**NSMAF Uncharacterized protein in Gallus gallus**

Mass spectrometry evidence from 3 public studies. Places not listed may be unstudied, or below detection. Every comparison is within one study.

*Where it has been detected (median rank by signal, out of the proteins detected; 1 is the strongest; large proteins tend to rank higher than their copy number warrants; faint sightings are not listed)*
DT40 cells | #1900 of 5100 (2 studies, 1400 to 2500)
chondrogenic micromass culture | #3700 of 5900 (1 study)

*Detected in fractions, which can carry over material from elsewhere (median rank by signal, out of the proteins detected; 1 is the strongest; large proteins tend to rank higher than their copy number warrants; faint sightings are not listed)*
DT40 cells, chromatin | #1600 of 5700 (1 study)

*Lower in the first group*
chondrogenic micromass cultures from chicken embryonic limb bud chondroprogenitor cells; day 6 vs day 1 of chondrogenic culture: 2.6-fold (n=3)